5567454 (Uncharacterized protein), Aedes aegypti

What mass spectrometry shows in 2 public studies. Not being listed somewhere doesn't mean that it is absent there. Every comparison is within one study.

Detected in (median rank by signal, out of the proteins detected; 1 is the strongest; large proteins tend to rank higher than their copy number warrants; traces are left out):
embryo (Aedes aegypti with Wolbachia pipientis)  no. 490 of 1000 (1 study)
testis (Aedes aegypti with Wolbachia pipientis)  no. 860 of 2400 (1 study)
Aag-2 cells (Aedes aegypti with Chikungunya virus)  no. 880 of 1300 (1 study)